== Vwa5al1 (von Willebrand factor A domain-containing protein 5A), Rattus norvegicus [D4A1U8] ==

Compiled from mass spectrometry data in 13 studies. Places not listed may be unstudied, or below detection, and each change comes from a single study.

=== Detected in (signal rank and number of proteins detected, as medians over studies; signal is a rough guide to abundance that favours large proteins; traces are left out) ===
cultured neuronal cells | #840 of 6300 (1 study)
PC12 cells | #970 of 3900 (1 study)
INS-1E cells | #1500 of 6300 (2 studies, 850 to 2100)
medial amygdala | #1800 of 4500 (1 study)
cardiomyocytes | #2100 of 4000 (1 study)
spinal cord | #2900 of 6700 (2 studies, 2000 to 3800)
INS-1 cells | #2700 of 5000 (1 study)
hippocampus | #3800 of 5600 (3 studies, 1900 to 5300)
frontal cortex | #4500 of 6700 (1 study)

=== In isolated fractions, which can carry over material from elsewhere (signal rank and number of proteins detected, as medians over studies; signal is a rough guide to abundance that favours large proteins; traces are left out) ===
cultured neuronal cells, culture medium | #760 of 2900 (1 study)
INS-1E cells, cytoplasm | #1200 of 6800 (1 study)

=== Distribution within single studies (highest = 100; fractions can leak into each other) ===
fractions of INS-1E cells: cytoplasm 100, whole 43, nucleus 9, membranes 9

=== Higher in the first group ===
hippocampus of 8.5-month-old male rats | NHE6 knockout vs wild type | 1.4-fold (n=7)

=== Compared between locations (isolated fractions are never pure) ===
Rattus norvegicus INS-1E cells | cytoplasm vs total lysate | 1.8-fold higher (n=3)
Rattus norvegicus INS-1E cells | membrane fraction vs total lysate | 5.9-fold lower (n=3)
Rattus norvegicus INS-1E cells | nucleus vs total lysate | 4.6-fold lower (n=3)